# rps601, Small ribosomal subunit protein eS6A, Schizosaccharomyces pombe [P05752]

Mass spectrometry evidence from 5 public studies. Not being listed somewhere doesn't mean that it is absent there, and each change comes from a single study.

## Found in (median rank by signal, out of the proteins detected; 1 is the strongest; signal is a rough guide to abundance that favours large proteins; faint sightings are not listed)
• cultured cells  no. 71 of 2400 (3 studies, 68 to 280)

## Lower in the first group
• Schizosaccharomyces pombe whole-cell lysates | phosphate-free medium for 4 h vs before starvation | 1.7-fold
• Schizosaccharomyces pombe whole-cell lysates | phosphate-free medium for 8 h vs before starvation | 2.8-fold
• Schizosaccharomyces pombe whole-cell lysates | phosphate-free medium for 12 h vs before starvation | 3.9-fold
• Schizosaccharomyces pombe whole-cell lysates | phosphate-free medium for 24 h vs before starvation | 5.1-fold

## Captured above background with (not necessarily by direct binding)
• anti-GFP pull-downs from fission yeast cells | Hap2-GFP pull-down vs untagged control | 2.4-fold (n=3)